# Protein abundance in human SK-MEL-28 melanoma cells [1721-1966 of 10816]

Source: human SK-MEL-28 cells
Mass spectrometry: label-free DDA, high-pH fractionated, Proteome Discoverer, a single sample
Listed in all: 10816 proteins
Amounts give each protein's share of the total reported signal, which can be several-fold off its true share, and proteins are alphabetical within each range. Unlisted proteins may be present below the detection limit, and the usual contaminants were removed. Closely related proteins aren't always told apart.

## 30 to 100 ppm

| gene name | accession | name |
| --- | --- | --- |
| AAMP | Q13685 | Angio-associated migratory cell protein |
| AASS | Q9UDR5 | Alpha-aminoadipic semialdehyde synthase, mitochondrial |
| ABCD3 | P28288 | ATP-binding cassette sub-family D member 3 |
| ABCF2 | Q9UG63 | ATP-binding cassette sub-family F member 2 |
| ADD1 | P35611 | Alpha-adducin |
| AFG2B | Q9BVQ7 | ATPase family gene 2 protein homolog B |
| AK3 | Q9UIJ7 | GTP:AMP phosphotransferase AK3, mitochondrial |
| AKAP8 | O43823 | A-kinase anchor protein 8 |
| ALAD | P13716 | Delta-aminolevulinic acid dehydratase |
| ANKFY1 | Q9P2R3 | Rabankyrin-5 |
| ANLN | Q9NQW6 | Anillin |
| APBB1 | O00213 | Amyloid beta precursor protein binding family B member 1 |
| ARFGAP3 | Q9NP61 | ADP-ribosylation factor GTPase-activating protein 3 |
| ARHGEF11 | O15085 | Rho guanine nucleotide exchange factor 11 |
| ARMT1 | Q9H993 | Damage-control phosphatase ARMT1 |
| ATG3 | Q9NT62 | Ubiquitin-like-conjugating enzyme ATG3 |
| ATL3 | Q6DD88 | Atlastin-3 |
| ATP5ME | P56385 | ATP synthase F(0) complex subunit e, mitochondrial |
| ATP6V0D1 | P61421 | V-type proton ATPase subunit d 1 |
| ATP6V1D | Q9Y5K8 | V-type proton ATPase subunit D |
| BCCIP | Q9P287 | BRCA2 and CDKN1A-interacting protein |
| BCS1L | Q9Y276 | Mitochondrial chaperone BCS1 |
| BICD2 | Q8TD16 | Protein bicaudal D homolog 2 |
| BMS1 | Q14692 | Ribosome biogenesis protein BMS1 homolog |
| BPNT2 | Q9NX62 | Golgi-resident adenosine 3',5'-bisphosphate 3'-phosphatase |
| BTF3L4 | Q96K17 | Transcription factor BTF3 homolog 4 |
| CA8 | P35219 | Carbonic anhydrase-related protein |
| CALCOCO2 | Q13137 | Calcium-binding and coiled-coil domain-containing protein 2 |
| CCDC22 | O60826 | Coiled-coil domain-containing protein 22 |
| CCDC51 | Q96ER9 | Mitochondrial potassium channel |
| CCDC6 | Q16204 | Coiled-coil domain-containing protein 6 |
| CD276 | Q5ZPR3 | CD276 antigen |
| CD81 | P60033 | CD81 antigen |
| CD9 | P21926 | CD9 antigen |
| CDK4 | P11802 | Cyclin-dependent kinase 4 |
| CDK5RAP3 | Q96JB5 | CDK5 regulatory subunit-associated protein 3 |
| CHEK2 | O96017 | Serine/threonine-protein kinase Chk2 |
| CHMP2A | O43633 | Charged multivesicular body protein 2a |
| COG5 | Q9UP83 | Conserved oligomeric Golgi complex subunit 5 |
| COG7 | P83436 | Conserved oligomeric Golgi complex subunit 7 |
| COX5B | P10606 | Cytochrome c oxidase subunit 5B, mitochondrial |
| CPSF2 | Q9P2I0 | Cleavage and polyadenylation specificity factor subunit 2 |
| CRK | P46108 | Adapter molecule crk |
| CSTF1 | Q05048 | Cleavage stimulation factor subunit 1 |
| CUL4B | Q13620 | Cullin-4B |
| CYRIB | Q9NUQ9 | CYFIP-related Rac1 interactor B |
| DCPS | Q96C86 | m7GpppX diphosphatase |
| DDX41 | Q9UJV9 | Probable ATP-dependent RNA helicase DDX41 |
| DDX50 | Q9BQ39 | ATP-dependent RNA helicase DDX50 |
| DDX56 | Q9NY93 | Probable ATP-dependent RNA helicase DDX56 |
| DHCR24 | Q15392 | Delta(24)-sterol reductase |
| DIP2B | Q9P265 | Disco-interacting protein 2 homolog B |
| DIS3L2 | Q8IYB7 | DIS3-like exonuclease 2 |
| DNAJC10 | Q8IXB1 | DnaJ homolog subfamily C member 10 |
| DPP9 | Q86TI2 | Dipeptidyl peptidase 9 |
| EARS2 | Q5JPH6 | Nondiscriminating glutamyl-tRNA synthetase EARS2, mitochondrial |
| EEF1E1 | O43324 | Eukaryotic translation elongation factor 1 epsilon-1 |
| EIF2B3 | Q9NR50 | Translation initiation factor eIF2B subunit gamma |
| ELMO3 | Q96BJ8 | Engulfment and cell motility protein 3 |
| ELP1 | O95163 | Elongator complex protein 1 |
| ENDOD1 | O94919 | Endonuclease domain-containing 1 protein |
| ENPP1 | P22413 | Ectonucleotide pyrophosphatase/phosphodiesterase family member 1 |
| EPHX1 | P07099 | Epoxide hydrolase 1 |
| EPPK1 | P58107 | Epiplakin |
| EPS15 | P42566 | Epidermal growth factor receptor substrate 15 |
| ERGIC1 | Q969X5 | Endoplasmic reticulum-Golgi intermediate compartment protein 1 |
| ERLIN1 | O75477 | Erlin-1 |
| ERLIN2 | O94905 | Erlin-2 |
| ESF1 | Q9H501 | ESF1 homolog |
| FAF1 | Q9UNN5 | FAS-associated factor 1 |
| FAM114A1 | Q8IWE2 | Protein NOXP20 |
| FAM114A2 | Q9NRY5 | Protein FAM114A2 |
| FAM98B | Q52LJ0 | Protein FAM98B |
| FKBP2 | P26885 | Peptidyl-prolyl cis-trans isomerase FKBP2 |
| FKBP9 | O95302 | Peptidyl-prolyl cis-trans isomerase FKBP9 |
| FLOT2 | Q14254 | Flotillin-2 |
| GGA2 | Q9UJY4 | ADP-ribosylation factor-binding protein GGA2 |
| GLYR1 | Q49A26 | Cytokine-like nuclear factor N-PAC |
| GNL1 | P36915 | Guanine nucleotide-binding protein-like 1 |
| GPS1 | Q13098 | COP9 signalosome complex subunit 1 |
| GRB2 | P62993 | Growth factor receptor-bound protein 2 |
| GRIPAP1 | Q4V328 | GRIP1-associated protein 1 |
| GUK1 | Q16774 | Guanylate kinase |
| H1-0 | P07305 | Histone H1.0 |
| H1-1 | Q02539 | Histone H1.1 |
| HINT2 | Q9BX68 | Adenosine 5'-monophosphoramidase HINT2 |
| HIP1R | O75146 | Huntingtin-interacting protein 1-related protein |
| HMGB3 | O15347 | High mobility group protein B3 |
| HNRNPLL | Q8WVV9 | Heterogeneous nuclear ribonucleoprotein L-like |
| HOOK3 | Q86VS8 | Protein Hook homolog 3 |
| HPCAL1 | P37235 | Hippocalcin-like protein 1 |
| HSDL2 | Q6YN16 | Hydroxysteroid dehydrogenase-like protein 2 |
| HSPBP1 | Q9NZL4 | Hsp70-binding protein 1 |
| HTATSF1 | O43719 | 17S U2 SnRNP complex component HTATSF1 |
| IK | Q13123 | Protein Red |
| IKBIP | Q70UQ0 | Inhibitor of nuclear factor kappa-B kinase-interacting protein |
| IL1RAP | Q9NPH3 | Interleukin-1 receptor accessory protein |
| INTS1 | Q8N201 | Integrator complex subunit 1 |
| IPO11 | Q9UI26 | Importin-11 |
| ITGA3 | P26006 | Integrin alpha-3 |
| IVD | P26440 | Isovaleryl-CoA dehydrogenase, mitochondrial |
| KDM1A | O60341 | Lysine-specific histone demethylase 1A |
| KIF15 | Q9NS87 | Kinesin-like protein KIF15 |
| KIF2C | Q99661 | Kinesin-like protein KIF2C |
| LACTB2 | Q53H82 | Endoribonuclease LACTB2 |
| LARP7 | Q4G0J3 | La-related protein 7 |
| LARS2 | Q15031 | Leucine--tRNA ligase, mitochondrial |
| LCP1 | P13796 | Plastin-2 |
| LMF2 | Q9BU23 | Lipase maturation factor 2 |
| MECP2 | P51608 | Methyl-CpG-binding protein 2 |
| MED17 | Q9NVC6 | Mediator of RNA polymerase II transcription subunit 17 |
| MEMO1 | Q9Y316 | Protein MEMO1 |
| MFF | Q9GZY8 | Mitochondrial fission factor |
| MGA | Q8IWI9 | MAX gene-associated protein |
| MIPEP | Q99797 | Mitochondrial intermediate peptidase |
| MMUT | P22033 | Methylmalonyl-CoA mutase, mitochondrial |
| MPRIP | Q6WCQ1 | Myosin phosphatase Rho-interacting protein |
| MRE11 | P49959 | Double-strand break repair protein MRE11 |
| MRPL14 | Q6P1L8 | Large ribosomal subunit protein uL14m |
| MRPL23 | Q16540 | Large ribosomal subunit protein uL23m |
| MRPS34 | P82930 | Small ribosomal subunit protein mS34 |
| MRPS9 | P82933 | Small ribosomal subunit protein uS9m |
| MTHFD1L | Q6UB35 | Monofunctional C1-tetrahydrofolate synthase, mitochondrial |
| MTX2 | O75431 | Metaxin-2 |
| NBAS | A2RRP1 | NBAS subunit of NRZ tethering complex |
| NDUFA10 | O95299 | NADH dehydrogenase [ubiquinone] 1 alpha subcomplex subunit 10, mitochondrial |
| NDUFA12 | Q9UI09 | NADH dehydrogenase [ubiquinone] 1 alpha subcomplex subunit 12 |
| NDUFV2 | P19404 | NADH dehydrogenase [ubiquinone] flavoprotein 2, mitochondrial |
| NFU1 | Q9UMS0 | NFU1 iron-sulfur cluster scaffold homolog, mitochondrial |
| NIPSNAP2 | O75323 | Protein NipSnap homolog 2 |
| NOC3L | Q8WTT2 | Nucleolar complex protein 3 homolog |
| NOP16 | Q9Y3C1 | Nucleolar protein 16 |
| NPTN | Q9Y639 | Neuroplastin |
| NTMT1 | Q9BV86 | N-terminal Xaa-Pro-Lys N-methyltransferase 1 |
| NUP107 | P57740 | Nuclear pore complex protein Nup107 |
| NUP62 | P37198 | Nuclear pore glycoprotein p62 |
| NUTF2 | P61970 | Nuclear transport factor 2 |
| OSBP | P22059 | Oxysterol-binding protein 1 |
| OSTF1 | Q92882 | Osteoclast-stimulating factor 1 |
| PABPN1 | Q86U42 | Polyadenylate-binding protein 2 |
| PAIP1 | Q9H074 | Polyadenylate-binding protein-interacting protein 1 |
| PAK4 | O96013 | Serine/threonine-protein kinase PAK 4 |
| PARN | O95453 | Poly(A)-specific ribonuclease PARN |
| PARP4 | Q9UKK3 | Protein mono-ADP-ribosyltransferase PARP4 |
| PARP9 | Q8IXQ6 | Protein mono-ADP-ribosyltransferase PARP9 |
| PATZ1 | Q9HBE1 | POZ-, AT hook-, and zinc finger-containing protein 1 |
| PCNP | Q8WW12 | PEST proteolytic signal-containing nuclear protein |
| PCYT2 | Q99447 | Ethanolamine-phosphate cytidylyltransferase |
| PDCD10 | Q9BUL8 | Programmed cell death protein 10 |
| PDXK | O00764 | Pyridoxal kinase |
| PEG10 | Q86TG7 | Retrotransposon-derived protein PEG10 |
| PFDN2 | Q9UHV9 | Prefoldin subunit 2 |
| PGRMC1 | O00264 | Membrane-associated progesterone receptor component 1 |
| PHF3 | Q92576 | PHD finger protein 3 |
| PIK3R4 | Q99570 | Phosphoinositide 3-kinase regulatory subunit 4 |
| PITHD1 | Q9GZP4 | PITH domain-containing protein 1 |
| PITPNA | Q00169 | Phosphatidylinositol transfer protein alpha isoform |
| PLXNB2 | O15031 | Plexin-B2 |
| POLB | P06746 | DNA polymerase beta |
| POLD1 | P28340 | DNA polymerase delta catalytic subunit |
| POLDIP2 | Q9Y2S7 | Polymerase delta-interacting protein 2 |
| POLR1C | O15160 | DNA-directed RNA polymerases I and III subunit RPAC1 |
| POR | P16435 | NADPH--cytochrome P450 reductase |
| PPP1R8 | Q12972 | Nuclear inhibitor of protein phosphatase 1 |
| PRPF31 | Q8WWY3 | U4/U6 small nuclear ribonucleoprotein Prp31 |
| PRRC1 | Q96M27 | Protein PRRC1 |
| PSMD9 | O00233 | 26S proteasome non-ATPase regulatory subunit 9 |
| PTCD3 | Q96EY7 | Small ribosomal subunit protein mS39 |
| PTGES2 | Q9H7Z7 | Prostaglandin E synthase 2 |
| PTK2 | Q05397 | Focal adhesion kinase 1 |
| PTK7 | Q13308 | Inactive tyrosine-protein kinase 7 |
| PUM1 | Q14671 | Pumilio homolog 1 |
| PUS7 | Q96PZ0 | Pseudouridylate synthase 7 homolog |
| PWP2 | Q15269 | Periodic tryptophan protein 2 homolog |
| QKI | Q96PU8 | KH domain-containing RNA-binding protein QKI |
| RAB1B | Q9H0U4 | Ras-related protein Rab-1B |
| RANBP3 | Q9H6Z4 | Ran-binding protein 3 |
| RFC1 | P35251 | Replication factor C subunit 1 |
| RFC3 | P40938 | Replication factor C subunit 3 |
| RNMT | O43148 | mRNA cap guanine-N(7) methyltransferase |
| RPF2 | Q9H7B2 | Ribosome production factor 2 homolog |
| RPH3A | Q9Y2J0 | Rabphilin-3A |
| RPS27L | Q71UM5 | Ribosomal protein eS27-like |
| SBF1 | O95248 | Myotubularin-related protein 5 |
| SEC61B | P60468 | Protein transport protein Sec61 subunit beta |
| SF3B4 | Q15427 | Splicing factor 3B subunit 4 |
| SF3B6 | Q9Y3B4 | Splicing factor 3B subunit 6 |
| SLC1A5 | Q15758 | Neutral amino acid transporter B(0) |
| SLC4A2 | P04920 | Anion exchange protein 2 |
| SLC7A5 | Q01650 | Large neutral amino acids transporter small subunit 1 |
| SMARCC2 | Q8TAQ2 | SWI/SNF complex subunit SMARCC2 |
| SMG1 | Q96Q15 | Serine/threonine-protein kinase SMG1 |
| SMPD4 | Q9NXE4 | Sphingomyelin phosphodiesterase 4 |
| SNRNP40 | Q96DI7 | U5 small nuclear ribonucleoprotein 40 kDa protein |
| SNW1 | Q13573 | SNW domain-containing protein 1 |
| SNX4 | O95219 | Sorting nexin-4 |
| SNX7 | Q9UNH6 | Sorting nexin-7 |
| SOX10 | P56693 | Transcription factor SOX-10 |
| SPCS2 | Q15005 | Signal peptidase complex subunit 2 |
| SRPRA | P08240 | Signal recognition particle receptor subunit alpha |
| SRSF5 | Q13243 | Serine/arginine-rich splicing factor 5 |
| STRN | O43815 | Striatin |
| STT3B | Q8TCJ2 | Dolichyl-diphosphooligosaccharide--protein glycosyltransferase subunit STT3B |
| STXBP3 | O00186 | Syntaxin-binding protein 3 |
| SURF4 | O15260 | Surfeit locus protein 4 |
| SUZ12 | Q15022 | Polycomb protein SUZ12 |
| SYAP1 | Q96A49 | Synapse-associated protein 1 |
| SYTL2 | Q9HCH5 | Synaptotagmin-like protein 2 |
| TBC1D15 | Q8TC07 | TBC1 domain family member 15 |
| TBL1XR1 | Q9BZK7 | F-box-like/WD repeat-containing protein TBL1XR1 |
| TBL2 | Q9Y4P3 | Transducin beta-like protein 2 |
| TIMMDC1 | Q9NPL8 | Complex I assembly factor TIMMDC1, mitochondrial |
| TJP1 | Q07157 | Tight junction protein 1 |
| TMED2 | Q15363 | Transmembrane emp24 domain-containing protein 2 |
| TMEM109 | Q9BVC6 | Voltage-gated monoatomic cation channel TMEM109 |
| TNIK | Q9UKE5 | TRAF2 and NCK-interacting protein kinase |
| TNS1 | Q9HBL0 | Tensin-1 |
| TOM1 | O60784 | Target of Myb1 membrane trafficking protein |
| TOP2A | P11388 | DNA topoisomerase 2-alpha |
| TOP2B | Q02880 | DNA topoisomerase 2-beta |
| TRAPPC3 | O43617 | Trafficking protein particle complex subunit 3 |
| TRIM33 | Q9UPN9 | E3 ubiquitin-protein ligase TRIM33 |
| TRMT1 | Q9NXH9 | tRNA (guanine(26)-N(2))-dimethyltransferase |
| TSFM | P43897 | Elongation factor Ts, mitochondrial |
| TTC4 | O95801 | Tetratricopeptide repeat protein 4 |
| TUBG1 | P23258 | Tubulin gamma-1 chain |
| TXNDC12 | O95881 | Thioredoxin domain-containing protein 12 |
| TXNDC17 | Q9BRA2 | Thioredoxin domain-containing protein 17 |
| UBE2V1 | Q13404 | Ubiquitin-conjugating enzyme E2 variant 1 |
| UBE2Z | Q9H832 | Ubiquitin-conjugating enzyme E2 Z |
| UBR5 | O95071 | E3 ubiquitin-protein ligase UBR5 |
| UFC1 | Q9Y3C8 | Ubiquitin-fold modifier-conjugating enzyme 1 |
| USP24 | Q9UPU5 | Ubiquitin carboxyl-terminal hydrolase 24 |
| USP47 | Q96K76 | Ubiquitin carboxyl-terminal hydrolase 47 |
| USP48 | Q86UV5 | Ubiquitin carboxyl-terminal hydrolase 48 |
| VBP1 | P61758 | Prefoldin subunit 3 |
| VPS4B | O75351 | Vacuolar protein sorting-associated protein 4B |
| WDR3 | Q9UNX4 | WD repeat-containing protein 3 |
| WDR33 | Q9C0J8 | pre-mRNA 3' end processing protein WDR33 |
| XAB2 | Q9HCS7 | Pre-mRNA-splicing factor SYF1 |
| XPO7 | Q9UIA9 | Exportin-7 |
| YBX3 | P16989 | Y-box-binding protein 3 |
| YTHDC2 | Q9H6S0 | 3'-5' RNA helicase YTHDC2 |
| YTHDF2 | Q9Y5A9 | YTH domain-containing family protein 2 |
| ZC3H4 | Q9UPT8 | Zinc finger CCCH domain-containing protein 4 |
| ZYX | Q15942 | Zyxin |